== Proteins in extracellular vesicles from primary human dermal fibroblasts (1 to 384 of 768) ==

Dermal fibroblasts from surgical waste skin were kept for 72 hours in serum-free medium. Extracellular vesicles were then pelleted from the cleared medium by two rounds of ultracentrifugation at 100,000 g. The resulting pellet contains secreted vesicles together with anything else dense enough to sediment.

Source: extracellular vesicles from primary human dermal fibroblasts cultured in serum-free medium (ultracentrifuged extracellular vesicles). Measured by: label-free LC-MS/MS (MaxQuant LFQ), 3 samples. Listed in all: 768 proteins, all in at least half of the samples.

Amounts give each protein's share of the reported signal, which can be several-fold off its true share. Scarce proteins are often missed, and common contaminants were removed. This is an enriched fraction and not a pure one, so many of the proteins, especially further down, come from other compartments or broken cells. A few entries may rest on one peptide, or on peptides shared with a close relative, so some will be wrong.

MFGE8: 9.1%, annotated in: membrane and secreted
COL1A1: 7.8%, annotated in: secreted and extracellular space
COL6A3: 4.4%, annotated in: secreted and extracellular space
VCAN: 4.1%, annotated in: secreted and extracellular space
COL1A2: 4%, annotated in: secreted and extracellular space
ANXA2/ANXA2P2: 3.7%, annotated in: secreted and extracellular space
VIM: 3%, annotated in: cytoplasm and cytoskeleton
ACTC1/ACTA1: 3%, annotated in: cytoplasm and cytoskeleton
COL12A1: 2.6%, annotated in: secreted and extracellular space
COL6A1: 2.5%, annotated in: secreted and extracellular space
FBN1: 1.7%, annotated in: secreted and extracellular space
ACTG1: 1.7%
HSPG2: 1.6%, annotated in: secreted and extracellular space
LAMC1: 1.6%, annotated in: secreted and extracellular space
COL6A2: 1.5%, annotated in: secreted and extracellular space
ANXA5: 1.5%
LAMA4: 1.2%, annotated in: secreted and extracellular space
FN1: 1.1%
LGALS3BP: 1%, annotated in: secreted and extracellular space
LAMB2: 0.93%, annotated in: secreted and extracellular space
ANPEP: 0.93%, annotated in: cell membrane
COL3A1: 0.92%, annotated in: secreted and extracellular space
AHNAK: 0.92%, annotated in: nucleus
TNC: 0.82%, annotated in: secreted and extracellular space
FLNA: 0.8%
ANXA6: 0.78%, annotated in: cytoplasm and melanosome
LGALS1: 0.7%, annotated in: secreted and extracellular space
LAMB1: 0.7%, annotated in: secreted and extracellular space
H4C1: 0.68%, annotated in: nucleus and chromosome
ANXA1: 0.63%, annotated in: nucleus and cytoplasm
MMP2: 0.62%, annotated in: secreted and extracellular space
MYH9: 0.6%, annotated in: cytoplasm and cytoskeleton
FBLN1: 0.6%, annotated in: secreted and extracellular space
H2BC14: 0.56%, annotated in: nucleus and chromosome
TGFBI: 0.54%, annotated in: secreted and extracellular space
FBLN2: 0.54%, annotated in: secreted and extracellular space
THBS1: 0.5%, annotated in: secreted and cell surface
SERPINE2: 0.5%, annotated in: secreted and extracellular space
SSC5D: 0.47%, annotated in: secreted and cytoplasm
MVP: 0.47%, annotated in: cytoplasm and nucleus
COMP: 0.46%, annotated in: secreted and extracellular space
CD59: 0.46%, annotated in: cell membrane and secreted
GAPDH: 0.44%, annotated in: cytoplasm and cytosol
NID1: 0.43%, annotated in: secreted and extracellular space
PKM: 0.41%, annotated in: cytoplasm and nucleus
TNXB: 0.4%, annotated in: secreted and extracellular space
TUBA1A/TUBA3D/TUBA3C: 0.4%, annotated in: cytoplasm and cytoskeleton
LRP1: 0.38%, annotated in: cell membrane and membrane
DCN: 0.38%, annotated in: secreted and extracellular space
C1R: 0.38%, annotated in: secreted and cell surface
CD81: 0.37%, annotated in: cell membrane and basolateral cell membrane
EDIL3: 0.36%, annotated in: secreted
H3C15: 0.36%, annotated in: nucleus and chromosome
EEF1A1P5/EEF1A1: 0.36%, annotated in: cytoplasm
H2AC20/H2AC18: 0.35%, annotated in: nucleus and chromosome
ACTN4: 0.33%, annotated in: nucleus and cytoplasm
TPM4: 0.33%, annotated in: cytoplasm and cytoskeleton
ENO1: 0.33%, annotated in: cytoplasm and cell membrane
TUBB4B: 0.32%, annotated in: cytoplasm and cytoskeleton
CFL1: 0.32%, annotated in: nucleus and cytoplasm
C1S: 0.27%, annotated in: secreted and cell surface
YWHAZ: 0.27%, annotated in: cytoplasm and melanosome
MSN: 0.26%, annotated in: cell membrane and cytoplasm
PXDN: 0.26%, annotated in: secreted and extracellular space
LDHA: 0.26%, annotated in: cytoplasm
PCOLCE: 0.25%, annotated in: secreted
HSPA8: 0.25%, annotated in: cytoplasm and melanosome
LTBP2: 0.23%, annotated in: secreted and extracellular space
ITGB1: 0.21%, annotated in: cell membrane and cell projection
CD44: 0.21%, annotated in: cell membrane and cell projection
NT5E: 0.21%, annotated in: cell membrane
THY1: 0.21%, annotated in: cell membrane
MYL6: 0.21%
LMNA: 0.2%, annotated in: nucleus and nucleoplasm
ALDOA: 0.19%, annotated in: cytoplasm and myofibril
EMILIN1: 0.19%, annotated in: secreted and extracellular space
S100A11: 0.18%, annotated in: cytoplasm and nucleus
S100A10: 0.17%
SERPINH1: 0.17%, annotated in: endoplasmic reticulum
PPIA: 0.17%, annotated in: cytoplasm and secreted
GNB1: 0.17%
PTX3: 0.17%, annotated in: secreted
MYOF: 0.17%, annotated in: cell membrane and nucleus
PFN1: 0.16%, annotated in: cytoplasm and cytoskeleton
S100A6: 0.16%, annotated in: nucleus and cytoplasm
LAMA2: 0.16%, annotated in: secreted and extracellular space
HSPB1: 0.15%, annotated in: cytoplasm and nucleus
HSPA5: 0.15%, annotated in: endoplasmic reticulum and melanosome
THBS2: 0.15%
TLN1: 0.14%, annotated in: cell projection and ruffle membrane
CLU: 0.14%, annotated in: secreted and cytoplasm
ACAN: 0.14%, annotated in: secreted and extracellular space
TIMP2: 0.14%, annotated in: secreted
POTEJ: 0.14%
ACTN1: 0.13%, annotated in: cytoplasm and cytoskeleton
TAGLN: 0.13%, annotated in: cytoplasm
NID2: 0.13%, annotated in: secreted and extracellular space
P4HB: 0.13%, annotated in: endoplasmic reticulum and melanosome
CD109: 0.13%, annotated in: cell membrane
CALM3/CALM2/CALM1: 0.13%, annotated in: cytoplasm and cytoskeleton
MXRA5: 0.13%, annotated in: secreted
TIMP1: 0.12%, found in 2 of 3, annotated in: secreted
COL5A1: 0.12%, annotated in: secreted and extracellular space
GNAI2: 0.12%, annotated in: cytoplasm and cytoskeleton
SLC3A2: 0.12%, annotated in: apical cell membrane and cell membrane
PRDX1: 0.12%, annotated in: cytoplasm and melanosome
SDCBP: 0.12%, annotated in: cell junction and focal adhesion
HSP90B1: 0.12%, annotated in: endoplasmic reticulum and sarcoplasmic reticulum lumen
HTRA1: 0.12%, annotated in: cell membrane and secreted
YWHAE: 0.12%, annotated in: nucleus and cytoplasm
AEBP1: 0.12%, annotated in: secreted and cytoplasm
GSN: 0.11%, annotated in: cytoplasm and cytoskeleton
BGN: 0.11%, found in 2 of 3, annotated in: secreted and extracellular space
ITGAV: 0.11%, annotated in: cell membrane and cell junction
HAPLN1: 0.11%, annotated in: secreted and extracellular space
COL14A1: 0.11%, annotated in: secreted and extracellular space
CLTC: 0.1%, annotated in: cytoplasmic vesicle membrane and membrane
VCP: 0.1%, annotated in: cytoplasm and cytosol
ATP1A1: 0.1%, annotated in: cell membrane and basolateral cell membrane
TMSB4X: 0.099%, annotated in: cytoplasm and cytoskeleton
COL5A2: 0.099%, annotated in: secreted and extracellular space
LUM: 0.098%, found in 2 of 3, annotated in: secreted and extracellular space
LOXL2: 0.098%, annotated in: secreted and extracellular space
EEF2: 0.097%, annotated in: cytoplasm and nucleus
VCL: 0.097%, annotated in: cell membrane and cell junction
HSP90AA1: 0.094%, annotated in: nucleus and cytoplasm
MARCKS: 0.093%, annotated in: cell membrane and cytoplasm
RPS27A: 0.093%, annotated in: cytoplasm and nucleus
LAMP1: 0.092%, annotated in: lysosome and endosome membrane
PDIA3: 0.091%, annotated in: endoplasmic reticulum and melanosome
TUBB: 0.09%, annotated in: cytoplasm and cytoskeleton
SPARC: 0.087%, annotated in: secreted and extracellular space
TPI1: 0.084%, annotated in: cytoplasm
FLNC: 0.083%, annotated in: cytoplasm and membrane
PDGFRB: 0.083%, annotated in: cell membrane and cytoplasmic vesicle
CD99: 0.082%, annotated in: membrane
VAT1: 0.08%, annotated in: cytoplasm and mitochondrion
ITGA11: 0.08%, annotated in: membrane
PLEC: 0.08%, annotated in: cytoplasm and cytoskeleton
PDCD6IP: 0.077%, annotated in: cytoplasm and cytosol
CALR: 0.077%, annotated in: endoplasmic reticulum and cytoplasm
BSG: 0.076%, annotated in: melanosome and cell membrane
HLA-A: 0.076%, annotated in: cell membrane and endoplasmic reticulum
B2M: 0.075%, found in 2 of 3, annotated in: secreted and cell surface
FBN2: 0.075%, annotated in: secreted and extracellular space
RNH1: 0.074%, annotated in: cytoplasm and nucleus
CCDC80: 0.073%, annotated in: secreted and extracellular space
ANXA4: 0.073%, annotated in: zymogen granule membrane
YWHAG: 0.07%, annotated in: cytoplasm and cytosol
PSMA6: 0.069%, annotated in: cytoplasm and nucleus
PI16: 0.065%, found in 2 of 3, annotated in: secreted
SVEP1: 0.064%, annotated in: secreted and nucleus
MYO1C: 0.063%, annotated in: cytoplasm and nucleus
QSOX1: 0.062%, annotated in: Golgi and secreted
ANXA11: 0.062%, annotated in: cytoplasm and melanosome
PGAM1/PGAM4: 0.061%
GNB2: 0.061%, annotated in: cytoplasm and perinuclear region
YWHAQ: 0.061%, annotated in: cytoplasm
FSTL1: 0.061%, annotated in: secreted
DPYSL2: 0.06%, annotated in: cytoplasm and cytosol
SLC1A5: 0.06%, annotated in: cell membrane and melanosome
PTGFRN: 0.059%, annotated in: endoplasmic reticulum and Golgi
RHOA: 0.058%, annotated in: cell membrane and cytoplasm
EFEMP1: 0.057%, annotated in: secreted and extracellular space
ATP2B4: 0.056%, annotated in: cell membrane and cell projection
HSP90AB1: 0.056%, annotated in: cytoplasm and melanosome
GDI2: 0.056%, annotated in: cytoplasm and membrane
GNG12: 0.056%, annotated in: cell membrane
IQGAP1: 0.056%, annotated in: cell membrane and nucleus
PGK1: 0.055%, annotated in: cytoplasm and cytosol
PLS3: 0.054%, annotated in: cytoplasm
COL15A1: 0.054%, annotated in: secreted and extracellular space
PSMA7: 0.054%, annotated in: cytoplasm and nucleus
RAP1B/RAP1BL: 0.054%, annotated in: cell membrane and cytoplasm
NME2: 0.053%, annotated in: cytoplasm and cell projection
STOM: 0.053%, annotated in: cell membrane and cytoplasm
TAGLN2: 0.052%
FAP: 0.05%, annotated in: cell surface and cell membrane
CD9: 0.05%, annotated in: cell membrane and membrane
BASP1: 0.049%, annotated in: cell membrane and cell projection
RTN4: 0.049%, annotated in: endoplasmic reticulum and cell membrane
WDR1: 0.049%, annotated in: cytoplasm and cytoskeleton
RECK: 0.048%, annotated in: cell membrane
ENG: 0.048%, annotated in: cell membrane
H1-5: 0.048%, annotated in: nucleus and chromosome
TMSB10: 0.048%, annotated in: cytoplasm and cytoskeleton
OLFML3: 0.048%, annotated in: secreted
CAP1: 0.046%, annotated in: cell membrane
MYL12A/MYL12B: 0.045%
THBS3: 0.045%
ABI3BP: 0.045%, annotated in: secreted
LOX: 0.045%, found in 2 of 3, annotated in: secreted and extracellular space
MME: 0.045%, annotated in: cell membrane
CALD1: 0.045%, annotated in: cytoplasm and cytoskeleton
CKAP4: 0.044%, annotated in: endoplasmic reticulum and cell membrane
FSCN1: 0.042%, annotated in: cytoplasm and cytosol
CLIC1: 0.042%, annotated in: nucleus and cytoplasm
TPM2: 0.041%, annotated in: cytoplasm and cytoskeleton
ACTR3: 0.041%, annotated in: cytoplasm and cytoskeleton
CAVIN1: 0.041%, annotated in: membrane and caveola
NRP1: 0.041%, annotated in: secreted and mitochondrion
EFEMP2: 0.04%, annotated in: secreted and extracellular space
RAC1/RAC3: 0.04%, annotated in: cell membrane and melanosome
YWHAB: 0.04%, annotated in: cytoplasm and melanosome
SCARB2: 0.039%, annotated in: lysosome
CALU: 0.039%, annotated in: endoplasmic reticulum and Golgi
PSMA3: 0.039%, annotated in: cytoplasm and nucleus
PSMA1: 0.039%, annotated in: cytoplasm and nucleus
GSTP1: 0.038%, annotated in: cytoplasm and mitochondrion
TKT: 0.038%
PLOD1: 0.037%, annotated in: rough endoplasmic reticulum membrane
ACTBL2: 0.037%, annotated in: cytoplasm and cytoskeleton
ANXA7: 0.037%
FLNB: 0.037%, annotated in: cytoplasm and cell cortex
EMILIN2: 0.037%, annotated in: secreted and extracellular space
PHGDH: 0.036%
MFAP4: 0.035%, annotated in: secreted and extracellular space
DYNC1H1: 0.035%, annotated in: cytoplasm and cytoskeleton
H1-2: 0.035%, annotated in: nucleus and chromosome
ITGA5: 0.035%, annotated in: cell membrane and cell junction
PSMB5: 0.035%, annotated in: cytoplasm and nucleus
ISLR: 0.035%, found in 2 of 3, annotated in: secreted
UBA1: 0.034%, annotated in: cytoplasm and mitochondrion
CSPG4: 0.034%, annotated in: cell membrane and apical cell membrane
CAV1: 0.034%, annotated in: Golgi and cell membrane
HSPA1B/HSPA1A: 0.034%, annotated in: cytoplasm and cytoskeleton
ITGB5: 0.034%, found in 2 of 3, annotated in: cell membrane
SERPINE1: 0.033%, found in 2 of 3, annotated in: secreted
GPI: 0.033%, annotated in: cytoplasm and secreted
CTNNB1: 0.033%, found in 2 of 3, annotated in: cytoplasm and nucleus
SEPTIN2: 0.033%, annotated in: cytoplasm and cytoskeleton
ACLY: 0.032%, annotated in: cytoplasm and cytosol
CDH13: 0.032%, annotated in: cell membrane and cytoplasm
PSMA4: 0.032%, annotated in: cytoplasm and nucleus
DPP4: 0.032%, annotated in: secreted and cell membrane
PRDX6: 0.031%, annotated in: cytoplasm and lysosome
CD63: 0.031%, annotated in: cell membrane and lysosome
CLIC4: 0.031%, annotated in: cytoplasm and cytoskeleton
COL4A2: 0.031%, found in 2 of 3, annotated in: secreted and extracellular space
PSMB1: 0.031%, annotated in: cytoplasm and nucleus
RAB7A: 0.029%, annotated in: cytoplasmic vesicle and phagosome membrane
YWHAH: 0.029%
PSMB6: 0.029%, annotated in: cytoplasm and nucleus
H3C1/H3-4: 0.029%, found in 2 of 3, annotated in: nucleus and chromosome
RAB1A: 0.029%, annotated in: Golgi and endoplasmic reticulum
IGFBP4: 0.028%, found in 2 of 3, annotated in: secreted
TXN: 0.028%, found in 2 of 3, annotated in: nucleus and cytoplasm
TUBB6: 0.028%, annotated in: cytoplasm and cytoskeleton
RPS8: 0.028%, annotated in: cytoplasm and membrane
CAPZB: 0.028%, annotated in: cytoplasm and cytoskeleton
H3-7: 0.027%, annotated in: nucleus and chromosome
SEPTIN11: 0.027%, annotated in: cytoplasm and cytoskeleton
LDHB: 0.027%, annotated in: cytoplasm and mitochondrion
EIF5A/EIF5AL1/EIF5A2: 0.027%, annotated in: cytoplasm and nucleus
PSMA5: 0.027%, annotated in: cytoplasm and nucleus
EHD2: 0.027%, annotated in: cell membrane and membrane
LAMP2: 0.027%, annotated in: lysosome and endosome membrane
ARHGDIA: 0.027%, annotated in: cytoplasm
ITGA2: 0.027%, annotated in: membrane
ENPP2: 0.026%, annotated in: secreted
MASP1: 0.026%, annotated in: secreted
SH3BGRL3: 0.026%, annotated in: cytoplasm and cytosol
PPIB: 0.026%, annotated in: virion and endoplasmic reticulum
SEPTIN7: 0.026%, annotated in: cytoplasm and chromosome
RPLP2: 0.026%
ATP5F1B: 0.026%, annotated in: mitochondrion
IGFBP3: 0.025%, annotated in: secreted and nucleus
S100A4: 0.025%, annotated in: secreted and nucleus
CTNNA1: 0.025%, found in 2 of 3, annotated in: cytoplasm and cytoskeleton
SPTAN1: 0.025%, annotated in: cytoplasm and cytoskeleton
PSMA2: 0.025%, annotated in: cytoplasm and nucleus
MRC2: 0.025%, annotated in: membrane
GARS1: 0.025%, annotated in: cytoplasm and cell projection
CDC42: 0.025%, annotated in: cell membrane and cytoplasm
CCT3: 0.025%, annotated in: cytoplasm
GNAS: 0.024%, annotated in: cell membrane
NUCB1: 0.024%, annotated in: Golgi and cytoplasm
UGDH: 0.024%
GNA11: 0.023%, annotated in: cell membrane and cytoplasm
ALCAM: 0.023%, annotated in: cell membrane and cell projection
PSMB4: 0.023%, annotated in: cytoplasm and nucleus
EHD1: 0.023%, annotated in: recycling endosome membrane and early endosome membrane
RPS12: 0.022%, annotated in: cytoplasm and nucleus
IGFBP6: 0.022%, found in 2 of 3, annotated in: secreted
GYG1: 0.022%, annotated in: cytoplasm and nucleus
EIF4A1/EIF4A2: 0.022%, annotated in: cytoplasm and perinuclear region
ECM1: 0.022%, found in 2 of 3, annotated in: secreted and extracellular space
SERPINF1: 0.022%, annotated in: secreted and melanosome
ARF1/ARF3: 0.021%, annotated in: Golgi and synapse
LTBP1: 0.021%, annotated in: secreted and extracellular space
RPS3: 0.021%, annotated in: cytoplasm and nucleus
CRYAB: 0.021%, found in 2 of 3, annotated in: cytoplasm and nucleus
LRRC15: 0.021%, found in 2 of 3, annotated in: cell membrane
FTH1: 0.021%, annotated in: cytoplasm and lysosome
RAB5C: 0.021%, annotated in: cell membrane and early endosome membrane
RPL4: 0.021%, annotated in: cytoplasm
PLSCR3: 0.021%, annotated in: mitochondrion and nucleus
TSPAN4: 0.021%, annotated in: cell membrane
ORM1: 0.021%, annotated in: secreted
DSTN: 0.021%, found in 2 of 3
CORO1C: 0.021%, annotated in: cell membrane and cell projection
CYB5R3: 0.02%, annotated in: endoplasmic reticulum and mitochondrion
HAPLN3: 0.02%, annotated in: secreted and extracellular space
GANAB: 0.02%, annotated in: endoplasmic reticulum and Golgi
NNMT: 0.02%, annotated in: cytoplasm
DDAH2: 0.02%, found in 2 of 3, annotated in: cytoplasm and mitochondrion
RALA: 0.019%, annotated in: cell membrane and cleavage furrow
RAB11B: 0.019%, annotated in: recycling endosome membrane and cytoplasmic vesicle
NPTN: 0.019%, annotated in: cell membrane and postsynaptic density
MYO1D: 0.019%, annotated in: cytoplasm and perikaryon
PTK7: 0.019%, annotated in: membrane and cell junction
ENPP1: 0.019%, annotated in: cell membrane and basolateral cell membrane
RRAS: 0.019%, annotated in: cell membrane
UCHL1: 0.019%, annotated in: cytoplasm and endoplasmic reticulum
MIF: 0.018%, annotated in: secreted and cytoplasm
RPLP1: 0.018%, found in 2 of 3
ATP1B3: 0.018%, found in 2 of 3, annotated in: apical cell membrane and basolateral cell membrane
RCN1: 0.018%, annotated in: endoplasmic reticulum
PAPPA: 0.018%, annotated in: secreted
CCT2: 0.018%, annotated in: cytoplasm
RAB6A/RAB6B: 0.018%, found in 2 of 3, annotated in: Golgi and cytoplasmic vesicle
RPS6: 0.018%, annotated in: cytoplasm and nucleus
UGP2: 0.018%, annotated in: cytoplasm
CANX: 0.018%, found in 2 of 3, annotated in: endoplasmic reticulum and mitochondrion
ARPC1B: 0.018%, annotated in: cytoplasm and cytoskeleton
IGFBP7: 0.018%, found in 2 of 3, annotated in: secreted
TMEM119: 0.018%, found in 2 of 3, annotated in: cell membrane and cytoplasm
GREM1: 0.018%, found in 2 of 3, annotated in: secreted
PLOD3: 0.018%, annotated in: rough endoplasmic reticulum and endoplasmic reticulum
FBLN5: 0.018%, found in 2 of 3, annotated in: secreted and extracellular space
RPS3A: 0.017%, annotated in: cytoplasm and nucleus
PSMB3: 0.017%, annotated in: cytoplasm and nucleus
AGRN: 0.017%, annotated in: secreted and extracellular space
SPTBN1: 0.017%, annotated in: cytoplasm and cytoskeleton
RPL18: 0.017%, annotated in: cytoplasm and cytosol
RPS4X: 0.017%, annotated in: cytoplasm and nucleus
PSAP: 0.017%, annotated in: lysosome and secreted
RFTN1: 0.017%, annotated in: cell membrane and cytoplasm
TCP1: 0.017%, annotated in: cytoplasm and cytosol
ITGA4: 0.017%, annotated in: membrane
RCN3: 0.017%, annotated in: endoplasmic reticulum
RPL7A: 0.016%, annotated in: cytoplasm
WARS1: 0.016%, found in 2 of 3, annotated in: cytoplasm
SGCD: 0.016%, annotated in: cell membrane and sarcolemma
CNN2: 0.016%
CCT8: 0.016%, annotated in: cytoplasm and cytoskeleton
MMP14: 0.016%, annotated in: cell membrane and melanosome
MYO1B: 0.016%
RPL7: 0.016%, annotated in: cytoplasm
MYL1/MYL3: 0.016%
EEF1G: 0.016%
PRKCSH: 0.016%, annotated in: endoplasmic reticulum
ITGA3: 0.016%, annotated in: cell membrane and cell projection
EZR: 0.015%, annotated in: apical cell membrane and cell projection
NPM1: 0.015%, annotated in: nucleus and nucleolus
HMCN1: 0.015%, annotated in: secreted and extracellular space
FERMT2: 0.015%, found in 2 of 3, annotated in: cytoplasm and cell cortex
PLXNB2: 0.015%, annotated in: cell membrane
ITGBL1: 0.015%, found in 2 of 3, annotated in: secreted
ACTR2: 0.015%, annotated in: cytoplasm and cytoskeleton
RPSA: 0.015%, annotated in: cell membrane and cytoplasm
RPS9: 0.015%, annotated in: cytoplasm and nucleus
RPL13: 0.015%, annotated in: cytoplasm
RPS18: 0.015%, annotated in: cytoplasm
CAPZA1: 0.015%, found in 2 of 3, annotated in: cytoplasm and cytoskeleton
ATP5F1A: 0.014%, annotated in: mitochondrion and cell membrane
PSMB2: 0.014%, annotated in: cytoplasm and nucleus
CLEC11A: 0.014%, found in 2 of 3, annotated in: cytoplasm and secreted
PDCD6: 0.014%, annotated in: endoplasmic reticulum and cytoplasmic vesicle
OCC1: 0.014%
RAB10: 0.014%, annotated in: cytoplasmic vesicle membrane and Golgi
RPS2: 0.014%, annotated in: cytoplasm and nucleus
RPL3: 0.014%, annotated in: nucleus and nucleolus
CAPNS1: 0.014%, annotated in: cytoplasm and cell membrane
HSPB6: 0.014%, annotated in: cytoplasm and nucleus
ARPC2: 0.014%, annotated in: cytoplasm and cytoskeleton
CTSB: 0.014%, annotated in: lysosome and melanosome
RPS11: 0.014%, annotated in: cytoplasm and nucleus
PDIA6: 0.013%, annotated in: endoplasmic reticulum and cell membrane
SOD3: 0.013%, annotated in: secreted and extracellular space
HNRNPK: 0.013%, annotated in: cytoplasm and nucleus
TXNRD1: 0.013%, annotated in: cytoplasm and nucleus
RPL6: 0.013%, annotated in: cytoplasm and cytosol
HSPA9: 0.013%, annotated in: mitochondrion and nucleus

Lactadherin (MFGE8), a phosphatidylserine-binding protein that coats vesicle membranes, tops the list. It is joined by annexins, the tetraspanin CD81 and CD59. Collagens, laminins and versican are also abundant, showing that matrix material sediments along with the vesicles.